Neurospora crassa Rhodanese domain-containing protein (NCU06966) [Q7SAI3]

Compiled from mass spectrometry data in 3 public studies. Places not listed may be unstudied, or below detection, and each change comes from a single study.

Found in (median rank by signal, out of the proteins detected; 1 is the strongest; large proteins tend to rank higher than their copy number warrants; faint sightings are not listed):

- cultured cells; rank 1300 of 3200 (2 studies, 1200 to 1400)
- conidia; rank 2100 of 3600 (1 study)
- mycelium; rank 2300 of 3600 (1 study)